## RPS17B – Small ribosomal subunit protein eS17, Candida albicans

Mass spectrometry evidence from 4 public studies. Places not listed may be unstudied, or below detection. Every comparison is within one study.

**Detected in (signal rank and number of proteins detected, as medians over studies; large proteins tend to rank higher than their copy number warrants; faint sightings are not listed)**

  cultured cells	no. 38 of 3600 (3 studies, 38 to 92)
  bone marrow-derived macrophages (Mus musculus with Candida albicans)	no. 370 of 9300 (1 study)

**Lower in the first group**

  Candida albicans SC5314 cells; Lee medium vs YNB minimal medium: 2.2× (n=4)
  Candida albicans cells; 15 min copper stress vs before copper, wild type: 1.6× (n=3)